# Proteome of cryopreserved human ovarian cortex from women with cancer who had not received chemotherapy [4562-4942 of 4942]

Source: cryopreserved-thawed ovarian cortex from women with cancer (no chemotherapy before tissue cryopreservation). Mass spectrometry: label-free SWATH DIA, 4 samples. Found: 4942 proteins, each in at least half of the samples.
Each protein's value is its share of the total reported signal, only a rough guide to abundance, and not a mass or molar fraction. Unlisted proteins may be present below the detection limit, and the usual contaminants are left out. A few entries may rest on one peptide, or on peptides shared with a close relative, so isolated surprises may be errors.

4562. SLC12A9 [Q9BXP2]; 7.3 ppm
4563. CASP4 [P49662]; 7.3 ppm
4564. NAP1L5 [Q96NT1]; 7.2 ppm
4565. TMBIM1 [Q969X1]; 7.2 ppm
4566. RWDD4 [Q6NW29]; 7.2 ppm
4567. SYNGR3 [O43761]; 7.2 ppm
4568. TACC3 [Q9Y6A5]; 7.2 ppm
4569. RABGGTA [Q92696]; 7.2 ppm
4570. POLR1G [O15446]; 7.2 ppm
4571. ASCC1 [A0A5F9ZHP1]; 7.1 ppm
4572. A0A087WU02; 7.1 ppm
4573. STK4 [Q13043]; 7.1 ppm
4574. RNF181 [Q9P0P0]; 7.1 ppm
4575. KCMF1 [Q9P0J7]; 7.1 ppm
4576. WIPF1 [O43516]; 7.1 ppm
4577. TMPPE [Q6ZT21]; 7.1 ppm
4578. CLASP2 [A0A804HJG7]; 7 ppm
4579. SH3KBP1 [Q96B97]; 7 ppm
4580. UTP3 [Q9NQZ2]; 7 ppm
4581. DAP3 [P51398]; 7 ppm
4582. FNBP1L [Q5T0N5]; 7 ppm
4583. SLC27A4 [Q6P1M0]; 7 ppm
4584. CDH2 [P19022]; 7 ppm
4585. TRMT1L [Q7Z2T5]; 7 ppm
4586. PRKAB1 [Q9Y478]; 7 ppm
4587. EIF1AD [Q8N9N8]; 7 ppm
4588. KRTCAP2 [Q8N6L1]; 7 ppm
4589. TAOK2 [Q9UL54]; 7 ppm
4590. PPP1R10 [Q96QC0]; 7 ppm
4591. TXNL4B [Q9NX01]; 6.9 ppm
4592. MAP3K7 [O43318]; 6.9 ppm
4593. SCAMP2 [O15127]; 6.9 ppm
4594. BECN1 [Q14457]; 6.9 ppm
4595. GCC1 [Q96CN9]; 6.9 ppm
4596. KCNAB2 [Q13303]; 6.9 ppm
4597. MCAT [Q8IVS2]; 6.9 ppm
4598. AKAP11 [Q9UKA4]; 6.8 ppm
4599. PRUNE1 [Q86TP1]; 6.8 ppm
4600. CIC [Q96RK0]; 6.8 ppm
4601. AKR1C1 [Q04828]; 6.8 ppm
4602. IMP3 [Q9NV31]; 6.8 ppm
4603. AATF [Q9NY61]; 6.8 ppm
4604. MTM1 [Q13496]; 6.8 ppm
4605. PIK3R4 [Q99570]; 6.8 ppm
4606. RAC2 [P15153]; 6.8 ppm
4607. TIMM21 [Q9BVV7]; 6.8 ppm
4608. GPX7 [Q96SL4]; 6.7 ppm
4609. GOLGA7 [Q7Z5G4]; 6.7 ppm
4610. FAM98C [Q17RN3]; 6.7 ppm
4611. APOA4 [P06727]; 6.7 ppm
4612. PEX11B [O96011]; 6.7 ppm
4613. ZC3H7B [Q9UGR2]; 6.7 ppm
4614. DPCD [Q9BVM2]; 6.7 ppm
4615. CERS5 [Q8N5B7]; 6.6 ppm
4616. FAM210A [Q96ND0]; 6.6 ppm
4617. USP19 [O94966]; 6.6 ppm
4618. IFT122 [Q9HBG6]; 6.6 ppm
4619. ARSD [P51689]; 6.6 ppm
4620. ERCC1 [P07992]; 6.6 ppm
4621. NEDD4L [Q96PU5]; 6.6 ppm
4622. TMEM63A [O94886]; 6.6 ppm
4623. KIF21A [Q7Z4S6]; 6.6 ppm
4624. NIBAN1 [Q9BZQ8]; 6.6 ppm
4625. ANKS1A [Q92625]; 6.6 ppm
4626. ARHGAP18 [Q8N392]; 6.6 ppm
4627. SH3D19 [A0A0U1RQE4]; 6.5 ppm
4628. ZFTRAF1 [P0DTL6]; 6.5 ppm
4629. ORC4 [O43929]; 6.5 ppm
4630. ATG5 [Q9H1Y0]; 6.5 ppm
4631. ARHGEF40 [Q8TER5]; 6.5 ppm
4632. MRPL53 [Q96EL3]; 6.4 ppm
4633. ZNF592 [Q92610]; 6.4 ppm
4634. MCM4 [P33991]; 6.4 ppm
4635. AVEN [Q9NQS1]; 6.4 ppm
4636. RABGAP1L [A0A804HKD7]; 6.4 ppm
4637. CERT1 [Q9Y5P4]; 6.3 ppm
4638. HSD17B7 [P56937]; 6.3 ppm
4639. ID1 [P41134]; 6.3 ppm
4640. MRFAP1 [Q9Y605]; 6.3 ppm
4641. SEC24A [O95486]; 6.3 ppm
4642. PTPN2 [P17706]; 6.3 ppm
4643. CLCN7 [P51798]; 6.3 ppm
4644. STK39 [Q9UEW8]; 6.3 ppm
4645. GSK3A [P49840]; 6.3 ppm
4646. PAK4 [O96013]; 6.3 ppm
4647. TCF12 [Q99081]; 6.2 ppm
4648. MBD3 [O95983]; 6.2 ppm
4649. ZMYM2 [Q9UBW7]; 6.2 ppm
4650. NAA35 [Q5VZE5]; 6.2 ppm
4651. HMG20B [Q9P0W2]; 6.2 ppm
4652. DIPK2A [Q8NDZ4]; 6.2 ppm
4653. TMEM50A [O95807]; 6.2 ppm
4654. NOL3 [O60936]; 6.1 ppm
4655. RPS6KA4 [O75676]; 6.1 ppm
4656. INPP1 [P49441]; 6.1 ppm
4657. MRPL11 [Q9Y3B7]; 6.1 ppm
4658. IRS2 [Q9Y4H2]; 6.1 ppm
4659. TGFBR3 [Q03167]; 6.1 ppm
4660. SRXN1 [Q9BYN0]; 6 ppm
4661. CD109 [Q6YHK3]; 6 ppm
4662. FAM89B [Q8N5H3]; 6 ppm
4663. GTF2H2 [Q13888]; 6 ppm
4664. KIF1C [O43896]; 6 ppm
4665. INTS14 [B4DJL6]; 6 ppm
4666. ERC2 [O15083]; 6 ppm
4667. PEMT [Q9UBM1]; 6 ppm
4668. COG7 [P83436]; 6 ppm
4669. PTEN [P60484]; 5.9 ppm
4670. EP400 [Q96L91]; 5.9 ppm
4671. TSPYL5 [Q86VY4]; 5.9 ppm
4672. MRPL57 [Q9BQC6]; 5.9 ppm
4673. CASTOR2 [A6NHX0]; 5.9 ppm
4674. HAX1 [O00165]; 5.9 ppm
4675. NCDN [Q9UBB6]; 5.8 ppm
4676. HECTD3 [Q5T447]; 5.8 ppm
4677. ZNF148 [Q9UQR1]; 5.8 ppm
4678. ACYP2 [P14621]; 5.8 ppm
4679. CRELD1 [Q96HD1]; 5.8 ppm
4680. PZP [P20742]; 5.7 ppm
4681. NCOA7 [Q8NI08]; 5.7 ppm
4682. AFAP1 [Q8N556]; 5.7 ppm
4683. MRPS11 [P82912]; 5.7 ppm
4684. HSCB [Q8IWL3]; 5.7 ppm
4685. IRF2 [P14316]; 5.7 ppm
4686. ACOX1 [Q15067]; 5.7 ppm
4687. DCUN1D5 [Q9BTE7]; 5.7 ppm
4688. SARAF [Q96BY9]; 5.7 ppm
4689. ITPK1 [Q13572]; 5.7 ppm
4690. LRCH3 [Q96II8]; 5.6 ppm
4691. APOBEC3F [Q8IUX4]; 5.6 ppm
4692. TP53I11 [O14683]; 5.6 ppm
4693. DMAP1 [Q9NPF5]; 5.6 ppm
4694. INTS4 [Q96HW7]; 5.6 ppm
4695. ABCB10 [Q9NRK6]; 5.6 ppm
4696. NEDD1 [Q8NHV4]; 5.6 ppm
4697. SYTL4 [Q96C24]; 5.6 ppm
4698. ARSB [P15848]; 5.6 ppm
4699. FUT11 [Q495W5]; 5.5 ppm
4700. CDC42EP2 [O14613]; 5.5 ppm
4701. TANK [Q92844]; 5.5 ppm
4702. SNX33 [Q8WV41]; 5.5 ppm
4703. NHSL3 [Q9P206]; 5.5 ppm
4704. ZNF346 [Q9UL40]; 5.5 ppm
4705. SAT2 [Q96F10]; 5.5 ppm
4706. CALCOCO2 [Q13137]; 5.5 ppm
4707. CCDC25 [Q86WR0]; 5.5 ppm
4708. SOAT1 [P35610]; 5.5 ppm
4709. PPM1H [Q9ULR3]; 5.4 ppm
4710. SYNE3 [Q6ZMZ3]; 5.4 ppm
4711. NUDT11 [Q96G61]; 5.4 ppm
4712. MTHFD1L [B7ZM99]; 5.4 ppm
4713. ABR [I3L4Y1]; 5.4 ppm
4714. UAP1L1 [Q3KQV9]; 5.3 ppm
4715. DHX29 [Q7Z478]; 5.3 ppm
4716. USF2 [Q15853]; 5.3 ppm
4717. PTCD3 [Q96EY7]; 5.3 ppm
4718. PARVB [Q9HBI1]; 5.3 ppm
4719. MACC1 [Q6ZN28]; 5.2 ppm
4720. PFKFB3 [A0A1W2PR17]; 5.2 ppm
4721. AKAP8 [O43823]; 5.2 ppm
4722. SERPINB2 [P05120]; 5.2 ppm
4723. PSAT1 [Q9Y617]; 5.2 ppm
4724. DHX37 [Q8IY37]; 5.1 ppm
4725. MAN1B1 [Q9UKM7]; 5.1 ppm
4726. NBL1 [A0A087WTY6]; 5.1 ppm
4727. KLHDC8B [Q8IXV7]; 5.1 ppm
4728. JMJD6 [Q6NYC1]; 5.1 ppm
4729. WDR59 [Q6PJI9]; 5.1 ppm
4730. CTH [P32929]; 5.1 ppm
4731. DYM [Q7RTS9]; 5.1 ppm
4732. SRP19 [P09132]; 5 ppm
4733. SEC23B [Q15437]; 5 ppm
4734. NOC4L [Q9BVI4]; 5 ppm
4735. SMARCAL1 [Q9NZC9]; 5 ppm
4736. PLIN2 [Q99541]; 5 ppm
4737. MGAT1 [P26572]; 5 ppm
4738. TMED3 [Q9Y3Q3]; 5 ppm
4739. NR3C1 [P04150]; 4.9 ppm
4740. RIPK1 [Q13546]; 4.9 ppm
4741. ITGA2 [P17301]; 4.8 ppm
4742. TWSG1 [Q9GZX9]; 4.8 ppm
4743. CXorf38 [Q8TB03]; 4.8 ppm
4744. GXYLT1 [Q4G148]; 4.8 ppm
4745. ACSL5 [Q9ULC5]; 4.8 ppm
4746. NUB1 [H3BM14]; 4.8 ppm
4747. MRRF [Q96E11]; 4.8 ppm
4748. ZMIZ1 [Q9ULJ6]; 4.8 ppm
4749. GJA1 [P17302]; 4.7 ppm
4750. MRPL42 [Q9Y6G3]; 4.7 ppm
4751. MRPS30 [Q9NP92]; 4.7 ppm
4752. BPTF [Q12830]; 4.7 ppm
4753. MAP1LC3A [Q9H492]; 4.7 ppm
4754. GATC [O43716]; 4.7 ppm
4755. HIP1R [O75146]; 4.6 ppm
4756. SARM1 [Q6SZW1]; 4.6 ppm
4757. MAPK9 [P45984]; 4.6 ppm
4758. RRAD [P55042]; 4.6 ppm
4759. EARS2 [Q5JPH6]; 4.6 ppm
4760. SYF2 [O95926]; 4.6 ppm
4761. POLB [P06746]; 4.6 ppm
4762. LACTB2 [Q53H82]; 4.6 ppm
4763. TPBG [Q13641]; 4.6 ppm
4764. TAPBPL [Q9BX59]; 4.5 ppm
4765. ARFGEF2 [A0A7P0T7Z2]; 4.5 ppm
4766. PPP4R1 [Q8TF05]; 4.5 ppm
4767. FEN1 [P39748]; 4.5 ppm
4768. OTULIN [Q96BN8]; 4.5 ppm
4769. BNIP2 [Q12982]; 4.5 ppm
4770. RBM34 [P42696]; 4.4 ppm
4771. B4GALT5 [O43286]; 4.4 ppm
4772. HK2 [P52789]; 4.4 ppm
4773. VWA8 [A3KMH1]; 4.4 ppm
4774. ANAPC4 [Q9UJX5]; 4.4 ppm
4775. MYO1E [Q12965]; 4.4 ppm
4776. HIRIP3 [Q9BW71]; 4.3 ppm
4777. IRS1 [P35568]; 4.3 ppm
4778. INTS15 [Q96N11]; 4.3 ppm
4779. EMC3 [Q9P0I2]; 4.3 ppm
4780. UTP11 [Q9Y3A2]; 4.3 ppm
4781. ABCG2 [Q9UNQ0]; 4.3 ppm
4782. ZFYVE21 [Q9BQ24]; 4.2 ppm
4783. MTHFR [P42898]; 4.2 ppm
4784. DHRS11 [Q6UWP2]; 4.2 ppm
4785. CLSTN1 [O94985]; 4.2 ppm
4786. NAA25 [Q14CX7]; 4.1 ppm
4787. IFI30 [P13284]; 4.1 ppm
4788. NLRX1 [Q86UT6]; 4.1 ppm
4789. RRP8 [O43159]; 4.1 ppm
4790. SULT1A3 [P0DMM9]; 4.1 ppm
4791. FAM177A1 [Q8N128]; 4.1 ppm
4792. WDR55 [Q9H6Y2]; 4 ppm
4793. LARP4B [Q92615]; 4 ppm
4794. CCDC92 [Q53HC0]; 4 ppm
4795. SIL1 [D6REA1]; 4 ppm
4796. DDX19B [Q9UMR2]; 4 ppm
4797. JPT1 [Q9UK76]; 4 ppm
4798. SOS1 [Q07889]; 4 ppm
4799. ANKRD13D [A0A6E1W3F4]; 4 ppm
4800. NR2C2AP [Q86WQ0]; 4 ppm
4801. PDE4DIP [A0A075B749]; 4 ppm
4802. COL7A1 [Q02388]; 4 ppm
4803. RBM38 [Q9H0Z9]; 3.9 ppm
4804. MRPL43 [Q8N983]; 3.9 ppm
4805. TMEM65 [Q6PI78]; 3.9 ppm
4806. SULT1A1 [P50225]; 3.9 ppm
4807. RRM2B [Q7LG56]; 3.9 ppm
4808. VGLL4 [Q14135]; 3.9 ppm
4809. PRKAB2 [O43741]; 3.9 ppm
4810. ARMC6 [Q6NXE6]; 3.8 ppm
4811. SRGAP2 [O75044]; 3.8 ppm
4812. SCRN3 [Q0VDG4]; 3.7 ppm
4813. CHD1L [Q86WJ1]; 3.6 ppm
4814. MPC1 [Q9Y5U8]; 3.5 ppm
4815. MRPL21 [Q7Z2W9]; 3.5 ppm
4816. CNBP [P62633]; 3.5 ppm
4817. CPD [O75976]; 3.5 ppm
4818. WIPF2 [Q8TF74]; 3.5 ppm
4819. STARD7 [Q9NQZ5]; 3.4 ppm
4820. IL6ST [P40189]; 3.4 ppm
4821. IGF2 [P01344]; 3.4 ppm
4822. LUZP1 [Q86V48]; 3.4 ppm
4823. HERC5 [Q9UII4]; 3.4 ppm
4824. RNASEH2B [Q5TBB1]; 3.4 ppm
4825. TPD52L1 [Q16890]; 3.3 ppm
4826. IRAK4 [Q9NWZ3]; 3.3 ppm
4827. UBTD2 [Q8WUN7]; 3.3 ppm
4828. MRPL22 [Q9NWU5]; 3.3 ppm
4829. IDI1 [Q13907]; 3.3 ppm
4830. OMA1 [Q96E52]; 3.2 ppm
4831. ENPP4 [Q9Y6X5]; 3.2 ppm
4832. L1CAM [P32004]; 3.2 ppm
4833. PLSCR1 [O15162]; 3.2 ppm
4834. CHST14 [Q8NCH0]; 3.2 ppm
4835. DHODH [I3NI32]; 3.1 ppm
4836. TARS3 [A2RTX5]; 3.1 ppm
4837. TNC [J3QSU6]; 3.1 ppm
4838. RANBP10 [Q6VN20]; 3 ppm
4839. PPP2R5A [Q15172]; 3 ppm
4840. WDR89 [Q96FK6]; 3 ppm
4841. HEMK2 [Q9Y5N5]; 3 ppm
4842. OXA1L [J3KNA0]; 3 ppm
4843. NGDN [Q8NEJ9]; 3 ppm
4844. CRTC2 [H0YDQ8]; 3 ppm
4845. SPOUT1 [Q5T280]; 2.9 ppm
4846. TRIP12 [A0A6Q8PHK0]; 2.9 ppm
4847. YEATS2 [Q9ULM3]; 2.8 ppm
4848. COBLL1 [Q53SF7]; 2.8 ppm
4849. HSPB8 [Q9UJY1]; 2.8 ppm
4850. WDR54 [Q9H977]; 2.8 ppm
4851. CDK2AP1 [O14519]; 2.8 ppm
4852. ITPRIP [Q8IWB1]; 2.8 ppm
4853. EIF1B [O60739]; 2.7 ppm
4854. UTP6 [Q9NYH9]; 2.7 ppm
4855. NKIRAS2 [Q9NYR9]; 2.7 ppm
4856. FDFT1 [P37268]; 2.6 ppm
4857. ANKRD13A [Q8IZ07]; 2.6 ppm
4858. CGN [Q9P2M7]; 2.6 ppm
4859. MRPL17 [Q9NRX2]; 2.6 ppm
4860. TGFBRAP1 [Q8WUH2]; 2.6 ppm
4861. DYSF [O75923]; 2.5 ppm
4862. TCTN3 [Q6NUS6]; 2.5 ppm
4863. SSBP3 [Q9BWW4]; 2.4 ppm
4864. MRPS10 [P82664]; 2.4 ppm
4865. MED15 [Q96RN5]; 2.4 ppm
4866. STEEP1 [Q9H5V9]; 2.4 ppm
4867. CEP43 [O95684]; 2.3 ppm
4868. PSMG4 [Q5JS54]; 2.3 ppm
4869. TRIM5 [Q9C035]; 2.3 ppm
4870. COA7 [Q96BR5]; 2.3 ppm
4871. UBE2F [Q969M7]; 2.2 ppm
4872. POP1 [Q99575]; 2.2 ppm
4873. TRMT5 [Q32P41]; 2.1 ppm
4874. ZNF330 [Q9Y3S2]; 2.1 ppm
4875. PRKCI [P41743]; 2.1 ppm
4876. JMJD7 [P0C870]; 2.1 ppm
4877. NCEH1 [Q6PIU2]; 2.1 ppm
4878. POP7 [O75817]; 2.1 ppm
4879. ITPR2 [Q14571]; 2.1 ppm
4880. NOL10 [Q9BSC4]; 2 ppm
4881. MRPL28 [Q13084]; 2 ppm
4882. MRPS18A [Q9NVS2]; 2 ppm
4883. TXLNG [Q9NUQ3]; 2 ppm
4884. PIP5K1C [O60331]; 2 ppm
4885. ENGASE [Q8NFI3]; 2 ppm
4886. MRPL2 [Q5T653]; 2 ppm
4887. SURF1 [Q15526]; 1.9 ppm
4888. TAPT1 [Q6NXT6]; 1.9 ppm
4889. LRSAM1 [A0A6Q8PGW1]; 1.9 ppm
4890. STAU2 [Q9NUL3]; 1.9 ppm
4891. TOR3A [Q9H497]; 1.9 ppm
4892. RBM45 [Q8IUH3]; 1.9 ppm
4893. TPPP [O94811]; 1.9 ppm
4894. MRPL16 [Q9NX20]; 1.8 ppm
4895. SNX8 [Q9Y5X2]; 1.8 ppm
4896. DCK [P27707]; 1.8 ppm
4897. RMND5A [Q9H871]; 1.8 ppm
4898. INTS8 [Q75QN2]; 1.8 ppm
4899. SH3BP1 [Q9Y3L3]; 1.7 ppm
4900. SENP3 [Q9H4L4]; 1.7 ppm
4901. PLIN4 [Q96Q06]; 1.7 ppm
4902. TDP2 [O95551]; 1.7 ppm
4903. CDC42BPA [A0A0A0MRJ1]; 1.7 ppm
4904. TRIAP1 [O43715]; 1.6 ppm
4905. PCF11 [O94913]; 1.6 ppm
4906. DHRS3 [O75911]; 1.6 ppm
4907. ING1 [Q9UK53]; 1.6 ppm
4908. EMSY [Q7Z589]; 1.6 ppm
4909. KRT7 [P08729]; 1.5 ppm
4910. TCEA2 [Q15560]; 1.5 ppm
4911. NXN [Q6DKJ4]; 1.5 ppm
4912. LPCAT1 [Q8NF37]; 1.5 ppm
4913. RBM19 [Q9Y4C8]; 1.5 ppm
4914. PPP1R18 [Q6NYC8]; 1.4 ppm
4915. MTHFSD [Q2M296]; 1.4 ppm
4916. ALKBH5 [Q6P6C2]; 1.4 ppm
4917. NUDT19 [A8MXV4]; 1.3 ppm
4918. SCYL2 [Q6P3W7]; 1.3 ppm
4919. PHF23 [Q9BUL5]; 1.3 ppm
4920. PALMD [Q9NP74]; 1.3 ppm
4921. TXNIP [Q9H3M7]; 1.2 ppm
4922. SEMA3C [Q99985]; 1.2 ppm
4923. ANK1 [P16157]; 1.2 ppm
4924. ATE1 [F5GXE4]; 1.2 ppm
4925. MED20 [Q9H944]; 1.2 ppm
4926. CTU2 [H3BSW6]; 1.1 ppm
4927. NDUFC1 [O43677]; 1.1 ppm
4928. UBR1 [Q8IWV7]; 1.1 ppm
4929. DHX57 [Q6P158]; 0.98 ppm
4930. PATL1 [Q86TB9]; 0.89 ppm
4931. NRCAM [Q92823]; 0.86 ppm
4932. SLC39A14 [Q15043]; 0.86 ppm
4933. ATRN [O75882]; 0.85 ppm
4934. DPH6 [Q7L8W6]; 0.7 ppm
4935. GATAD1 [Q8WUU5]; 0.67 ppm
4936. WAPL [Q7Z5K2]; 0.6 ppm
4937. ARIH2 [O95376]; 0.5 ppm
4938. PLXNB1 [O43157]; 0.48 ppm
4939. SUMO3 [P55854]; 0.4 ppm
4940. ARMCX2 [Q7L311]; 0.28 ppm
4941. SERINC3 [Q13530]; 0.18 ppm
4942. SPTLC2 [O15270]; 0.18 ppm